Bacillus subtilis HTH-type transcriptional repressor GamR (gamR)

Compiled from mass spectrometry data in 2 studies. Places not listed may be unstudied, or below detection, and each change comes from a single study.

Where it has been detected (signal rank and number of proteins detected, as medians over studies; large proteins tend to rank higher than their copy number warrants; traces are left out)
pellicle biofilm | rank 1400 of 2500 (1 study)

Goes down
3% ethanol (60 min) vs untreated, in rsbRA/rsbS stop-codon strain — Bacillus subtilis PY79 cells with stop codons in rsbRA and rsbS and deletion of other stressosome components — quantified only in Stop untreated (n=3)
20 h vs 8 h of biofilm growth — pellicle biofilm of Bacillus subtilis NCIB 3610 — 1.6x (n=3)
32 h vs 8 h of biofilm growth — pellicle biofilm of Bacillus subtilis NCIB 3610 — 1.9x (n=3)